## RBIS Ribosomal biogenesis factor, Homo sapiens [Q8N0T1]

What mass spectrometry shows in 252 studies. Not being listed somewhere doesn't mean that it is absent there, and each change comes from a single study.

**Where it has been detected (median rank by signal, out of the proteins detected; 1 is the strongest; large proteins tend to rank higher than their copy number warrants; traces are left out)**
  UM-UC-3 cells | rank 1000 of 5200 (1 study)
  Flp-In 293 cells | rank 1600 of 7700 (1 study)
  SEM cells | rank 2000 of 8100 (1 study)
  MFM223 and MDA-MB-231 cells | rank 2100 of 6900 (1 study)
  MOLT-4 cells | rank 2100 of 6100 (1 study)
  lymphoma cell lines | rank 2600 of 9100 (1 study)
  LPS141 cells | rank 2500 of 8200 (1 study)
  BLM cells | rank 2500 of 7700 (1 study)
  A375 cells | rank 2200 of 6200 (7 studies, 1100 to 4000)
  fibroblasts (Homo sapiens with Human betaherpesvirus 5) | rank 2400 of 6900 (1 study)
  SK-MEL-28 cells | rank 3200 of 11000 (1 study)
  AMO-1 cells | rank 1600 of 2600 (1 study)
  colorectal cancer organoids | rank 2400 of 6200 (1 study)
  Flp-In T-REx 293 cells | rank 2800 of 8300 (1 study)
  prostate cancer cells | rank 2400 of 5800 (2 studies, 1300 to 3600)
  293T cells | rank 2800 of 7600 (1 study)
  KM12L4a cells | rank 2400 of 5600 (1 study)
  SeAx cells | rank 2000 of 3500 (1 study)
  293T cells (Homo sapiens with Severe acute respiratory syndrome coronavirus 2) | rank 2900 of 7600 (1 study)
  K029A cells | rank 2800 of 6600 (1 study)
  UT-7 cells | rank 2600 of 5900 (1 study)
  ChiPS4 cells | rank 2100 of 3900 (1 study)
  colon organoids | rank 2900 of 6800 (1 study)
  pericytes (Homo sapiens with Severe acute respiratory syndrome coronavirus 2) | rank 2800 of 6500 (1 study)
  SNU-423 cells | rank 2900 of 6600 (1 study)
  Huh7 cells (Homo sapiens with Severe acute respiratory syndrome coronavirus 2) | rank 3100 of 7600 (1 study)
  pericytes (Homo sapiens with Human immunodeficiency virus 1 with Severe acute respiratory syndrome coronavirus 2) | rank 2800 of 6500 (1 study)
  A549 cells | rank 3300 of 8600 (4 studies, 2100 to 6200)
  NCI-H2030 cells | rank 3200 of 7900 (1 study)
  mammary epithelial and breast cancer cell lines | rank 2400 of 4300 (1 study)
  HEK293T cells | rank 3100 of 7200 (12 studies, middle half 2700 to 4100)
  U2OS cells | rank 3100 of 7200 (8 studies, middle half 2800 to 4500)
  SK-MEL-147 cells | rank 3300 of 8000 (1 study)
  Panc-1 cells | rank 3300 of 7800 (3 studies, 2500 to 3500)
  MM6 cells | rank 2900 of 5900 (1 study)
  HFFF-TERT fibroblasts (Homo sapiens with human cytomegalovirus) | rank 3200 of 7300 (1 study)
  SKOV3-IP1 cells | rank 3000 of 6300 (1 study)
  PLB-985 cells | rank 2900 of 5900 (1 study)
  A431 cells | rank 3400 of 8000 (2 studies, 2700 to 4000)
  embryoid bodies | rank 3300 of 7200 (1 study)
  RS4;11 cells | rank 3000 of 5800 (1 study)
  induced pluripotent stem cells | rank 3400 of 7800 (8 studies, middle half 3000 to 4200)
  KMS-34 cells | rank 2700 of 4700 (1 study)
  OV231 cells | rank 3400 of 7200 (1 study)
  OV81.2 cells | rank 3400 of 7200 (1 study)
  bone marrow plasma cells | rank 3100 of 5900 (1 study)
  trophectoderm-like cells | rank 3800 of 8600 (1 study)
  DAOY cells | rank 3400 of 7000 (1 study)
  Kasumi-1 cells | rank 2700 of 4500 (2 studies, 1600 to 3900)
  MM.1S cells | rank 3700 of 8300 (1 study)
  MDA-MB-231-LM2 cells | rank 3100 of 5600 (1 study)
  SK-MEL-2 cells | rank 3300 of 6600 (1 study)
  pericytes | rank 3300 of 6500 (1 study)
  OVCAR-3 cells | rank 3800 of 8700 (2 studies, 2900 to 4800)
  Hep3B2.1-7 cells | rank 3400 of 6600 (1 study)
  MDA-MB-231 cells | rank 3400 of 6600 (9 studies, middle half 2400 to 3600)
  Ramos cells | rank 3500 of 6800 (1 study)
  T-REx-293 cells | rank 4000 of 8900 (1 study)
  U937 cells | rank 3200 of 5800 (3 studies, 3200 to 3600)
  mesenchymal stem cells | rank 3600 of 6900 (2 studies, 2700 to 4400)
  KM12C cells | rank 3500 of 6800 (1 study)
  renal proximal tubular epithelial cells (Homo sapiens with BK polyomavirus) | rank 3700 of 7500 (1 study)
  LNCaP AI cells | rank 3500 of 6700 (1 study)
  fibroblasts | rank 3600 of 6800 (1 study)
  Caco-2 cells | rank 3800 of 7400 (1 study)
  cancer cell lines | rank 3800 of 7300 (1 study)
  VL-17A cells | rank 3500 of 6100 (1 study)
  Caco-2 cells (Homo sapiens with Severe acute respiratory syndrome coronavirus 2) | rank 3800 of 7400 (1 study)
  PL-21 cells | rank 3400 of 5700 (1 study)
  MEL202 R625G-DEG cells | rank 4000 of 7900 (1 study)
  SKM-1 cells | rank 3500 of 6000 (1 study)
  PEO1 cells | rank 3500 of 6300 (1 study)
  SK-OV-3 cells | rank 3100 of 4800 (1 study)
  HCT116 cells | rank 3700 of 6700 (12 studies, middle half 3200 to 3900)
  glioblastoma cells | rank 4300 of 8700 (2 studies, 4100 to 4500)
  HEK293 cells | rank 3900 of 7100 (13 studies, middle half 3300 to 4600)
  NCI-H1975 cells | rank 4100 of 7900 (1 study)
  SD-1 cells | rank 3500 of 5700 (1 study)
  giant cell tumor of bone cells | rank 3900 of 7000 (1 study)
  MelJuSo cells | rank 3300 of 5000 (2 studies, 2000 to 4600)
  EGI-1 cells | rank 3500 of 5800 (1 study)
  MD55A3 cells | rank 4100 of 7700 (1 study)
  KM12 cells | rank 3800 of 6700 (1 study)
  embryonic stem cells | rank 4400 of 9000 (3 studies, 3800 to 4700)
  Huh7 cells (Homo sapiens with MERS coronavirus) | rank 3800 of 6900 (1 study)
  EOL-1 cells | rank 3600 of 5900 (1 study)
  HEL cells | rank 3500 of 5500 (1 study)
  Huh7 cells | rank 4200 of 7900 (6 studies, 3000 to 6300)
  stem cell-derived cerebral organoids | rank 3500 of 5600 (1 study)
  Ishikawa cells | rank 3900 of 6800 (1 study)
  Merkel cell carcinoma xenograft tumor (Homo sapiens with Mus musculus) | rank 4900 of 11000 (1 study)
  urothelial cells (Homo sapiens with BK polyomavirus) | rank 4100 of 7500 (1 study)
  RKO cells | rank 4000 of 7200 (2 studies, 3600 to 4400)
  SW480 cells | rank 4200 of 7900 (5 studies, 3100 to 5000)
  KG-1 cells | rank 3700 of 6000 (1 study)
  renal proximal tubular epithelial cells | rank 4200 of 7500 (1 study)
  SW620 cells | rank 4100 of 7300 (2 studies, 3300 to 5000)
  HAP1 cells | rank 4100 of 7200 (7 studies, 1300 to 5000)
  osteosarcoma cells | rank 4100 of 7100 (1 study)
  hESC-derived organoids | rank 4100 of 7200 (1 study)
  urothelial cells | rank 4200 of 7500 (1 study)
  A2780 cells | rank 4200 of 7600 (2 studies, 4200 to 4300)
  T47D cells | rank 3700 of 5700 (2 studies, 3600 to 3800)
  AC16 cells | rank 3900 of 6500 (2 studies, 3800 to 4000)
  bone marrow mesenchymal stem cells | rank 4100 of 7100 (1 study)
  PC-3 cells | rank 4300 of 7500 (4 studies, 3500 to 4800)
  Jurkat cells | rank 4200 of 7000 (4 studies, 1300 to 5200)
  Calu-3 cells (Homo sapiens with Severe acute respiratory syndrome coronavirus 2) | rank 4300 of 7400 (2 studies, 3600 to 4900)
  hTERT RPE-1 cells | rank 4400 of 7800 (2 studies, 4000 to 4700)
  HT-29 cells | rank 4500 of 8300 (4 studies, 3600 to 5900)
  A549-ACE2 cells | rank 3600 of 5100 (1 study)
  K562 cells | rank 4200 of 7000 (7 studies, 1500 to 4600)
  KG-1a cells | rank 3900 of 6000 (1 study)
  BJ-5ta cells | rank 4100 of 6400 (1 study)
  microglia | rank 4400 of 7200 (1 study)
  HepG2 cells | rank 4600 of 8200 (4 studies, 3500 to 6100)
  Mono-Mac-6 cells | rank 4000 of 6000 (1 study)
  MCF10A cells | rank 4300 of 6800 (4 studies, 3500 to 4900)
  H441 cells | rank 4600 of 7700 (2 studies, 4000 to 5100)
  Huh7 cells (Homo sapiens with SARS coronavirus) | rank 4200 of 6500 (1 study)
  SNU-C5 cells | rank 4700 of 8000 (1 study)
  Calu-3 cells | rank 4500 of 7400 (1 study)
  ME-1 cells | rank 4000 of 5800 (1 study)
  LNCaP cells | rank 4600 of 7700 (2 studies, 4500 to 4700)
  MCF7 cells | rank 4700 of 8000 (7 studies, 3900 to 5600)
  OVCAR-8 cells | rank 4200 of 6300 (2 studies, 4100 to 4400)
  BE(2)-C cells | rank 4600 of 7400 (1 study)
  VCaP cells | rank 4500 of 7100 (1 study)
  foreskin fibroblasts | rank 4500 of 7200 (1 study)
  GSC456 glioblastoma stem cells | rank 4500 of 7000 (1 study)
  SW1463 cells | rank 5000 of 8600 (1 study)
  RC-K8 cells | rank 4800 of 7800 (1 study)
  CD34+ hematopoietic stem/progenitor cells | rank 4600 of 7000 (1 study)
  MCF7 and T47D cells | rank 4800 of 7400 (1 study)
  1321N1 cells | rank 5800 of 11000 (1 study)
  HaCaT cells | rank 5100 of 8400 (3 studies, 3900 to 6300)
  SH-SY5Y cells | rank 5300 of 8900 (6 studies, 3300 to 6700)
  MDA-MB-468 cells | rank 4600 of 6700 (3 studies, 3400 to 4600)
  SNU-C5 cells (Homo sapiens with Escherichia coli) | rank 5400 of 9100 (1 study)
  BT-20 cells | rank 5100 of 8100 (1 study)
  HEK293 Flp-In cells | rank 5200 of 8400 (1 study)
  A549-hACE2 cells | rank 4600 of 6700 (1 study)
  fibroblasts (Homo sapiens with human cytomegalovirus) | rank 4600 of 6600 (1 study)
  MIA PaCa-2 cells | rank 4700 of 6800 (3 studies, 3600 to 5000)
  CD4+ T cells | rank 5000 of 7700 (2 studies, 4800 to 5300)
  IMR-90 cells | rank 5400 of 8500 (1 study)
  osteoblasts | rank 4900 of 7100 (1 study)
  HFFF-TERT fibroblasts (Homo sapiens with Human betaherpesvirus 5) | rank 5200 of 7800 (1 study)
  BT-549 cells | rank 5100 of 7500 (1 study)
  T-ALL cells | rank 5100 of 7500 (1 study)
  HT-1080 cells | rank 5600 of 8900 (1 study)
  iPSC-derived cardiomyocytes | rank 5500 of 8500 (2 studies, 3500 to 7400)
  LS180 cells | rank 6200 of 11000 (1 study)
  mobilized peripheral blood CD34+ cells | rank 5400 of 8300 (1 study)
  leukemic stem/progenitor cells | rank 5400 of 7800 (1 study)
  brain endothelial cells | rank 5600 of 8500 (1 study)
  OCI-Ly1 cells | rank 5400 of 7900 (1 study)
  NCI-H660 cells | rank 6000 of 9500 (1 study)
  ARPE-19 cells | rank 5700 of 8300 (1 study)
  kidney tubular epithelial cells | rank 6100 of 9200 (1 study)

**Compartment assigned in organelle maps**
  cytosol (UniProt gives nucleus and nucleolus) | U2OS cells, HEK293 cells
  nucleus | Flp-In 293 cells, iNeurons
  nucleolus | HEK293 cells

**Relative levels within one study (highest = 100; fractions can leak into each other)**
  T47D cells 100, CAL-51 cells 71, HCC1143 cells 71, SUM149PT cells 71, down to BT-20 cells 51
  induced pluripotent stem cells 100, embryoid bodies 92, foreskin fibroblasts 54
  UT-7 cells 100, MM6 cells 86, PLB-985 cells 79, RS4;11 cells 77, down to THP-1 cells 19
  SEM cells 100, HPB-ALL cells 91, P12-ICHIKAWA cells 90, Jurkat cells 73, down to PEER cells 35
  HLE cells 100, HuH-6 cells 50, HLF cells 45, HepG2 cells 41, down to SNU-182 cells 2
  BLM cells 100, LPS141 cells 95, NCI-H2030 cells 67, SK-MEL-147 cells 62, down to Jurkat cells 17
  HLE cells 100, Huh-6 cells 50, HLF cells 44, HepG2 cells 40, down to SNU-182 cells 2

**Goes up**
  human acute myeloid leukaemia cells; TGS1 knockdown vs control shRNA: 3.4-fold (n=3)
  primary B cells isolated from human peripheral blood and cultured; EBV infection (2 days) vs uninfected: 2.7-fold (n=3)
  primary B cells isolated from human peripheral blood and cultured; EBV infection (4 days) vs uninfected: 1.4-fold (n=3)
  primary B cells isolated from human peripheral blood and cultured; EBV infection (7 days) vs uninfected: 1.4-fold (n=3)
  cultured human cells; covalent PIN1 inhibitor CL41 vs DMSO: 2-fold (n=2)
  human HEK-293 cells with a doxycycline-inducible GFP-TDP-43 wild type transgene; doxycycline induction of GFP-TDP-43 wild type vs uninduced: 1.6-fold (n=4)
  human HEK293 cells; MFN2-FLAG re-expression vs MFN2 knockout: 1.5-fold (n=5)
  human HEK293T cells; MG132 vs DMSO in complete medium: 2.8-fold (n=4)
  human HEK293T cells; MG132 vs DMSO in cysteine-free medium: 3.9-fold (n=4)
  human HFFF-TERT fibroblasts; MG132 (from 2 h after infection) vs no MG132, in vaccinia virus infection at 12 h: 1.9-fold (n=3)
  human IMR90 lung fibroblasts; 8 uM Bortezomib (4 h) vs untreated, proliferative cells: 1.6-fold (n=4)
  human IMR90 lung fibroblasts; 8 uM Bortezomib (4 h) vs untreated, senescent cells: 1.7-fold (n=4)
  human induced pluripotent stem cells 201B7 vs human dermal fibroblasts HDF1388 in culture; iPSC 201B7 vs parental dermal fibroblasts: 4-fold (n=3)
  human JMSU1 bladder cancer cells; erdafitinib-resistant vs parental: 2.4-fold (n=3)
  human Jurkat T cells; activation for 6 h vs unstimulated: 1.9-fold (n=3)
  human K562 chronic myeloid leukemia cells and their imatinib-resistant derivative ImR; imatinib-resistant ImR vs parental K562, both drug-free: 6.5-fold (n=4)
  human KGN granulosa tumor cells; PUM2 siRNA vs non-targeting siRNA: 1.7-fold (n=3)
  human LM3 hepatocellular carcinoma cells; MALAT1 knockdown vs negative control: 2.1-fold (n=3)
  human OPM2 multiple myeloma cells; 3 nM carfilzomib (16 h) vs DMSO: 1.6-fold (n=3)
  human PANC-1 pancreatic cancer cells; PRLX-93936 (500 nM, 10 h) vs DMSO: 2.2-fold (n=3)
  human PaTu-8902 pancreatic cancer cells; 500 nM brequinar (24 h) vs DMSO: 1.5-fold (n=3)
  human PaTu-8902 pancreatic cancer cells; 500 nM brequinar (7 days) vs DMSO: 2.1-fold (n=3)
  human PaTu-8988T pancreatic cancer cells; 500 nM brequinar (24 h) vs DMSO: 1.3-fold (n=3)
  human PC3 prostate cancer cells vs human RWPE-1 benign prostate epithelial cells; PC3 prostate cancer cells vs benign RWPE-1 cells, both in MEM: 1.7-fold (n=3)
  human induced pluripotent stem cell-derived retinal pigment epithelium monolayers; 48 h after enzymatic dissociation vs undissociated monolayer: 1.5-fold (n=3)
  in vitro differentiated human SGBS adipocytes; 10 µM TBBPA vs DMSO (8 days): 1.6-fold (n=4)
  human SK-N-BE2 neuroblastoma cells; VZV infection (48 h) vs uninfected: 1.9-fold (n=12)
  human SK-N-BE2 neuroblastoma cells; VZV infection (22 h) vs uninfected: 2.8-fold (n=4)
  human SK-N-BE2 neuroblastoma cells; VZV infection (30 h) vs uninfected: 2.5-fold (n=4)
  XRNAX interphase extracts from KSHV-infected human TREx-BCBL1-RTA cells; lytic reactivation vs latent, both UV-crosslinked: quantified only in lytic UV (n=2)
  human U251 glioblastoma cells under continuous temozolomide treatment; temozolomide for 21 days vs untreated: 1.8-fold (n=5)
  human UM-Chor1 chordoma cells expressing Cas9; TBXT-inhibiting DARPin D4 vs control DARPin E3_5, both with non-targeting sgRNA: 5.4-fold (n=3)
  human UM-Chor1 chordoma cells expressing Cas9; TBXT-inhibiting DARPin D4 vs control DARPin E3_5, both with IGFBP3 knockout: 3.7-fold (n=3)
  human VCaP prostate cancer cells after 2 days in hormone-deprived medium; 1 nM R1881 for 14 h vs DMSO: 1.6-fold (n=3)

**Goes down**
  human A375 melanoma cells; riboflavin-deficient vs 1 µM riboflavin medium, 144 h: 2.4-fold (n=5)
  human A431 epidermoid carcinoma cells; gefitinib (48 h) vs untreated, both with control siRNA: 1.4-fold (n=3)
  human A549 lung epithelial cells; A. baumannii outer membrane vesicles (100 μg/ml, 3 h) vs PBS: 3.6-fold (n=5)
  human A549-ACE2 cells; SARS-CoV-2 infection (24 h) vs mock: 1.7-fold (n=4)
  human ALL-SIL T-cell acute lymphoblastic leukemia cells; triciribine (6 h) vs DMSO (6 h): 1.3-fold (n=4)
  chromatin fraction of human BLaER1 cells; 24 h after induction vs uninduced, both DMSO vehicle: 2.6-fold (n=3)
  10-week cortical organoids differentiated from human induced pluripotent stem cells vs human induced pluripotent stem cells (UCLiOO017-A-1 line); cortical organoids (IDMA medium) vs undifferentiated iPSCs: quantified only in iPSC (n=3)
  cultured human cells (FamC set); Torin vs DMSO: 1.5-fold (n=4)
  cultured human cells (FamB set); Torin vs DMSO: 1.5-fold (n=4)
  human DU145 prostate cancer cells; menadione vs untreated: 1.5-fold (n=4)
  human DU145 prostate cancer cells; GC7 vs untreated: quantified only in DU145 control (n=3)
  embryoid bodies differentiated from human H9 embryonic stem cells vs human H9 embryonic stem cells; embryoid body differentiation vs undifferentiated stem cells: 1.3-fold (n=3)
  embryoid bodies differentiated from human HS980 embryonic stem cells vs human HS980 embryonic stem cells; embryoid body differentiation vs undifferentiated stem cells: 1.6-fold (n=3)
  human HEK293 cells; FLAG-UPF3A overexpression vs wild type: quantified only in wild type (n=4)
  human HEK293 cells; BI03058451 (1 µM, 24 h) vs DMSO: 4.8-fold (n=3)
  human HEK293 cells; cycloheximide (100 µg/ml, 24 h) vs DMSO: 4.9-fold (n=3)
  human HEK293 cells; CC-885 (1 µM, 24 h) vs DMSO: 4.6-fold (n=3)
  human HEK293 cells; COX6B1 knockout vs wild type: 2-fold (n=3)
  human HEK293 cells; SDHA knockout vs control: 1.6-fold (n=3)
  human HEK293 wild-type cells; hypoxia (1% O2, 1 week) vs normoxia (21% O2): quantified only in Normoxia (n=3)
  human HEK cells with inducible His-tagged AFG3L2; doxycycline-induced AFG3L2 E408Q vs uninduced (DMSO): 1.7-fold (n=5)
  human HEK cells with inducible His-tagged SPG7; doxycycline-induced SPG7 E409Q vs uninduced (DMSO): 1.7-fold (n=5)
  human HEK293T cells; CerS6-Flag transfection vs empty vector: 1.7-fold (n=4)
  human HEK293T cells; DMAC1 knockout vs wild type: quantified only in wild type (n=3)
  human HEK293T cells; NDUFA8 knockout vs wild type: 2.8-fold (n=3)
  human HEK293T cells; NDUFB10 knockout vs wild type: 1.7-fold (n=3)
  human HEK293T cells; 10-fold excess cysteine vs complete medium (24 h): 1.7-fold (n=4)
  human HEK293T cells; cysteine-free vs cysteine-containing medium, LRRC58 siRNA: 1.5-fold (n=3)
  human HepG2 hepatoma cells; diclofenac plus interleukin-6 vs interleukin-6 alone: 2.3-fold (n=3)
  human HepG2 hepatoma cells; diclofenac vs DMSO vehicle: 1.8-fold (n=3)
  human Huh7 hepatoma cells; MERS-CoV infection (24 h) vs mock: 1.7-fold (n=3)
  NP-40-soluble fraction of human IMR90 lung fibroblasts; replicative senescent vs proliferative, both ATP-supplemented: 1.7-fold (n=4)
  proliferative early-passage human IMR90 lung fibroblasts; serum starvation (0.01% FBS, 1 day) vs complete medium: 2-fold (n=3)
  induced hepatocytes differentiated from human iPSCs in culture vs human induced pluripotent stem cells; induced hepatocytes vs iPSCs, both control: 5-fold (n=5)
  human hiPSC-derived Ngn2-induced neurons vs human hiPSCs; Ngn2-induced neurons (18 days) vs hiPSCs: 60-fold (n=2)
  day-12 induced neurons derived from human H9 embryonic stem cells; Torin vs untreated, in quintuple ER-phagy receptor knockout: 1.4-fold (n=3)
  human iPSC-derived cells carrying doxycycline-inducible NGN2, cultured feeder-free; day 7 of neuronal induction vs undifferentiated iPSCs: quantified only in iPSC (n=3)
  human iPSC-derived cells carrying doxycycline-inducible NGN2, cultured feeder-free; day 14 of neuronal induction vs undifferentiated iPSCs: quantified only in iPSC (n=3)
  human K562 cells; 10-fold excess cysteine vs complete medium (24 h): 1.6-fold (n=4)
  immortalized human KM155C25 skeletal muscle satellite cells; differentiation day 1 (24 h) vs proliferating myoblasts (day -1): 1.4-fold (n=3)
  human LNCaP cells; compound T (48 h) vs DMSO: 5.2-fold (n=3)
  human MCF7 breast cancer cells; tamoxifen-resistant (TAMR) vs parental, both serum-starved and unstimulated: 1.6-fold (n=3)
  human MCF7 breast cancer cells; long-term estrogen-deprived (LTED) cells in their own estrogen-free medium vs parental cells in normal medium: 1.6-fold (n=3)
  human MCF7 breast cancer cells; long-term estrogen deprivation vs parental regular medium: 1.7-fold (n=3)
  human MDA-MB-231 breast cancer cells; CD44 siRNA knockdown vs control: 1.6-fold (n=3)
  human MDA-MB-231 breast cancer cells; palbociclib (7 days) vs DMSO, in serum-containing medium: 2.1-fold (n=2)
  human MDA-MB-231 breast cancer cells; palbociclib (7 days) vs DMSO, serum-free medium for the last 24 h: 2.1-fold (n=3)
  human NCI-H1944 lung adenocarcinoma cells; IFN-γ (24 h) vs no IFN-γ, both with negative control siRNA: 1.4-fold (n=3)
  human NCI-H660 cells; compound T (48 h) vs DMSO: 2.6-fold (n=3)
  human PC3 cells; compound T (48 h) vs DMSO: 2.4-fold (n=3)
  primary human hepatocytes in culture; diclofenac (6 h) vs untreated: 2.3-fold (n=3)
  human ReNcell neural stem cells differentiated into neurons; day 3 vs day 0 of neuronal induction, 2D culture: 4.1-fold (n=2)
  human ReNcell neural stem cells differentiated into neurons; day 8 vs day 0 of neuronal induction, 2D culture: 3.9-fold (n=2)
  human ReNcell neural stem cells differentiated into neurons; day 18 vs day 0 of neuronal induction, 2D culture: 2.6-fold (n=2)
  human ReNcell neural stem cells differentiated into neurons; day 3 vs day 0 of neuronal induction, 3D culture: 2.5-fold (n=2); this study has 2 more such comparisons
  human SEM B-cell acute lymphoblastic leukemia cells carrying an auxin-inducible degron on CTCF; CTCF degradation by IAA (24 h) vs untreated: 1.4-fold (n=3)
  human SEM B-cell acute lymphoblastic leukemia cells carrying an auxin-inducible degron on CTCF; CTCF degradation by IAA (48 h) vs untreated: 1.4-fold (n=3)
  human SH-SY5Y neuroblastoma cells; differentiation for 10 days vs undifferentiated, wild type: 1.8-fold (n=3)
  human SU-DHL-6 diffuse large B cell lymphoma cells; DOT1L inhibitor plus EZH2 inhibitor vs DMSO: 1.7-fold (n=4)
  human SW1222 colorectal cancer cells; hypoxia vs normoxia, both at pH 7.4: 1.9-fold (n=3)
  human SW1222 colorectal cancer cells; hypoxia vs normoxia, both at pH 6.4: 3.1-fold (n=3)
  human SW620 colorectal adenocarcinoma cells vs human SW480 colorectal adenocarcinoma cells; SW620 vs SW480 cells: 1.7-fold (n=3)
  PMA-differentiated human THP-1 macrophages; MVA infection (4 h) vs mock-infected (4 h): 1.8-fold (n=2)
  PMA-differentiated human THP-1 macrophages; MVA infection (12 h) vs mock-infected (12 h): 3.5-fold (n=2)
  PMA-differentiated human THP-1 macrophages; MVA infection with cytosine arabinoside (12 h) vs mock-infected (12 h): 2.7-fold (n=2)
  PMA-differentiated human THP-1 macrophages; heat-inactivated MVA (12 h) vs mock-infected (12 h): 1.8-fold (n=2)

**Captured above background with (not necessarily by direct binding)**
  anti-FLAG pull-downs from human HAP1 cells; HDAC1-FLAG pull-down vs control pull-down: 2.9-fold (n=3)
  anti-V5 pull-downs from human HAP1 cells; GSE1-V5 pull-down vs untagged control pull-down, both etoposide-treated: 2.1-fold (n=3)
  pull-downs with recombinant AMP-Rlig1 from lysates of human HEK293 Rlig1-knockout cells vs pull-downs with beads alone from lysates of human HEK293 Rlig1-knockout cells; AMP-Rlig1 pull-down vs bead control, unstressed cells: 6.3-fold (n=3)
  pull-downs with recombinant K57A-Rlig1 from lysates of human HEK293 Rlig1-knockout cells vs pull-downs with beads alone from lysates of human HEK293 Rlig1-knockout cells; K57A-Rlig1 pull-down vs bead control, unstressed cells: 4.4-fold (n=3)

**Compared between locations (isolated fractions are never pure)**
  Homo sapiens CD4+ T cells; nucleus vs cytosol, resting cells: 1.6-fold higher (n=3)
  Homo sapiens; fibroblasts vs iPSCs: 1.8-fold lower (n=3)
  Homo sapiens; foreskin fibroblasts vs HS980 embryonic stem cells: 1.6-fold lower (n=3)

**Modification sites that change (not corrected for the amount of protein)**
  S19 phosphorylation (Q8N0T1): human OVCAR5 ovarian cancer cells; cisplatin for 24 h vs untreated, V5 control cells: 3.2-fold lower (n=4)
  S19 phosphorylation (Q8N0T1): human pluripotent stem cells differentiating into cerebral organoids; 8 days vs 0 min of differentiation: 1.3-fold lower (n=4)
  S69 phosphorylation (Q8N0T1): human retinal pigment epithelial cells; okadaic acid vs untreated: 3.1-fold higher (n=3)